== Candida albicans gid4 deletion versus wild-type cells after 15 minutes of copper stress ==

Wild-type Candida albicans and a strain lacking GID4, a substrate receptor of the GID E3 ubiquitin ligase, were exposed to excess copper for 15 minutes before whole-cell proteomes were compared. Copper stress raises Gid4 expression, and the deletion reduces growth under copper.

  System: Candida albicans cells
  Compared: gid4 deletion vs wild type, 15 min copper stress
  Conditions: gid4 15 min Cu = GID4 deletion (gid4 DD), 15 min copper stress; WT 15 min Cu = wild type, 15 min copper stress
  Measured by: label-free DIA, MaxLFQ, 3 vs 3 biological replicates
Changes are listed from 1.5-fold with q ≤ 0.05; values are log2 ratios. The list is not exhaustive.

Of 4525 proteins compared, 61 were higher and 42 lower in “gid4 15 min Cu” than in “WT 15 min Cu”.

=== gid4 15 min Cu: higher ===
Gene	Protein name	Log2 fold change	Replicates agreeing
CAALFM_C406690CA	Proteasome maturation factor UMP1	+2.5	3/3
RGI1	Respiratory growth induced protein 1	+2.1	3/3
ASR1	Asr1p	+1.6	3/3
GCA2	Glucoamylase 1	+1.5	3/3
CAALFM_CR09140CA	Meiotic sister chromatid recombination protein 1	+1.3	3/3
FMP45	Fmp45p	+1.3	3/3
CAALFM_C206630CA	Antitoxin	+1.3	3/3
ALS2	Agglutinin-like protein 2	+1.2	3/3
ASR2	Asr2p	+1.1	3/3
HSP21	Small heat shock protein 21	+1.1	3/3
CAALFM_C111200WA	Uncharacterized protein	+1.1	3/3
GRE2	Gre2p	+1.1	3/3
XOG1	Glucan 1,3-beta-glucosidase	+1.1	3/3
HSP70	Heat shock protein HSP70	+1.0	3/3
CAALFM_C303210WA	Uncharacterized protein	+1.0	3/3
HEM3	Porphobilinogen deaminase	+1.0	3/3
SOU1	Sorbose reductase SOU1	+1.0	3/3
IFD6	Ifd6p	+1.0	3/3
CAALFM_C101930WA	AMP-activated protein kinase glycogen-binding domain-containing protein	+1.0	3/3
CSP37	Csp37p	+1.0	3/3
ASR3	Asr3p	+0.9	3/3
GPH1	Alpha-1,4 glucan phosphorylase	+0.9	3/3
CAALFM_C603880WA	2-deoxy-D-gluconate 3-dehydrogenase	+0.9	3/3
CIP1	Cip1p	+0.9	3/3
CAALFM_C500100CA	Transmembrane protein	+0.9	3/3
CAALFM_C207630CA	Ribosome maturation protein SDO1/SBDS N-terminal domain-containing protein	+0.9	3/3
HSP31	Hsp31p	+0.9	3/3
IFE1	Dehydrogenase	+0.9	3/3
HSM3	DNA mismatch repair protein HSM3	+0.9	3/3
CAALFM_C504470CA	RRM domain-containing protein	+0.8	3/3
CAALFM_C402620CA	Phosphotransferase	+0.8	3/3
ARO10	Phenylpyruvate decarboxylase	+0.8	3/3
CSH1	Csh1p	+0.8	3/3
CAALFM_CR04710WA	Peptidylprolyl isomerase	+0.8	3/3
CAALFM_C402340WA	Uncharacterized protein	+0.8	3/3
PRC2	Carboxypeptidase	+0.8	3/3
PST1	NAD(P)H quinone oxidoreductase PST1	+0.8	3/3
CAALFM_CR09460CA	Uncharacterized protein	+0.8	3/3
CAALFM_C114060WA	17-beta-hydroxysteroid dehydrogenase-like protein	+0.7	3/3
CCP1	Cytochrome c peroxidase, mitochondrial	+0.7	3/3
IFA21	Ifa21p	+0.7	3/3
CAALFM_C206890CA	NADP-dependent oxidoreductase domain-containing protein	+0.7	3/3
MRF1	enoyl-[acyl-carrier-protein] reductase	+0.7	3/3
ARA1	D-arabinose 1-dehydrogenase (NAD(P)(+))	+0.7	3/3
CAALFM_C109520CA	Uncharacterized protein	+0.7	3/3
CAALFM_C501420WA	Uncharacterized protein	+0.7	3/3
TFS1	Tfs1p	+0.7	3/3
CAALFM_C400170WA	Damage-regulated import facilitator 1	+0.7	3/3
CAALFM_C103150CA	DUF4112 domain-containing protein	+0.7	3/3
IFD1	NADP-dependent oxidoreductase domain-containing protein	+0.7	3/3
CAALFM_C101040WA	Peptide-methionine (R)-S-oxide reductase	+0.7	3/3
PUP1	proteasome endopeptidase complex	+0.7	3/3
CAALFM_C500140CA	Uncharacterized protein	+0.7	3/3
CAALFM_C209590CA	Mitochondrial thiamine pyrophosphate carrier 1	+0.7	3/3
CAALFM_CR00090CA	NAD(P)-binding domain-containing protein	+0.7	3/3
GIT2	Glycerophosphodiester transporter GIT2	+0.7	3/3
UGA2	Succinate-semialdehyde dehydrogenase	+0.6	3/3
CAALFM_C303410CA	Mannosyl-oligosaccharide glucosidase	+0.6	3/3
AHP1	Thioredoxin peroxidase	+0.6	3/3
PST2	NAD(P)H quinone oxidoreductase PST2	+0.6	3/3
CAALFM_C103990WA	AN1-type domain-containing protein	+0.6	3/3

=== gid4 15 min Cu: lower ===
Gene name	Protein	Log2 fold change	Replicates agreeing
CHA1	L-serine ammonia-lyase	-1.7	3/3
CAALFM_C103870CA	Globin domain-containing protein	-1.5	3/3
HIS1	ATP phosphoribosyltransferase	-1.4	3/3
CAALFM_C306750WA	Translocon subunit	-1.2	3/3
RAD54	DNA-dependent ATPase	-1.2	3/3
TOM7	Tom7p	-1.0	3/3
CAALFM_C700580CA	Phosphoribulokinase/uridine kinase domain-containing protein	-1.0	3/3
ACP1	Acyl carrier protein	-1.0	3/3
CAALFM_C207270WA	Flavin reductase like domain-containing protein	-0.9	3/3
AAH1	Adenine deaminase	-0.9	3/3
SMX4	LSM complex subunit LSM3	-0.9	3/3
SAM4	S-adenosylmethionine-homocysteine S-methyltransferase	-0.9	3/3
ATF1	Atf1p	-0.8	3/3
ACP12	Acyl carrier protein	-0.8	3/3
CAALFM_C109210CA	Basic amino acid transporter	-0.8	3/3
RPS30	Small ribosomal subunit protein eS30	-0.8	3/3
SEO1	Permease	-0.8	3/3
ECM331	Cell surface GPI-anchored protein ECM33	-0.8	3/3
CAALFM_C109320CA	RGS domain-containing protein	-0.8	3/3
NCB2	Negative cofactor 2 transcription regulator complex subunit	-0.7	3/3
ARO8	aromatic-amino-acid transaminase	-0.7	3/3
RPB4	DNA-directed RNA polymerase II subunit	-0.7	3/3
NUP	Purine nucleoside permease	-0.7	3/3
ARG3	ornithine carbamoyltransferase	-0.7	3/3
FET31	Fet31p	-0.7	3/3
CAALFM_CR02060WA	Phosphomutase	-0.7	3/3
COX2	Cytochrome c oxidase subunit 2	-0.7	3/3
LSM5	RNA-binding protein	-0.7	3/3
LYS22	homocitrate synthase	-0.6	3/3
LYS2	Alpha-aminoadipate reductase	-0.6	3/3
RPL29	Large ribosomal subunit protein eL29	-0.6	3/3
PYC2	Pyruvate carboxylase	-0.6	3/3
CAALFM_C307330WA	NADP-dependent oxidoreductase domain-containing protein	-0.6	3/3
RPL22B	Large ribosomal subunit protein eL22	-0.6	3/3
RPS7A	Small ribosomal subunit protein eS7	-0.6	3/3
PRE1	Proteasome subunit beta	-0.6	3/3
GWT1	GPI-anchored wall transfer protein 1	-0.6	3/3
CAALFM_C304650WA	Altered inheritance of mitochondria protein 6	-0.6	3/3
ATP14	F1F0 ATP synthase subunit h	-0.6	3/3
BAT21	Branched-chain-amino-acid aminotransferase	-0.6	3/3
HOM3	Aspartokinase	-0.6	3/3
MIG1	Regulatory protein MIG1	-0.6	3/3

The proteasome maturation factor Ump1 is the most increased protein in the mutant. Chaperones (Hsp70, Hsp21, Hsp31) and stress proteins such as Gre2 and Asr1 are also higher. Cha1, His1 and a globin domain protein are lower.